# ZFAND1 (AN1-type zinc finger protein 1), Sus scrofa

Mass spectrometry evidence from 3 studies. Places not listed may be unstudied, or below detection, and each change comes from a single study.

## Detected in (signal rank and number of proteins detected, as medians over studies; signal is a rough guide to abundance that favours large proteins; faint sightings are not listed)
- pancreas  no. 3600 of 6900 (1 study)
- pancreatic ductal organoids  no. 5300 of 8300 (1 study)

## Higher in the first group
- 6 months vs 0 months old, small-body Lijiang pigs, in longissimus dorsi muscle of small-body Lijiang pigs: 1.6× (n=3)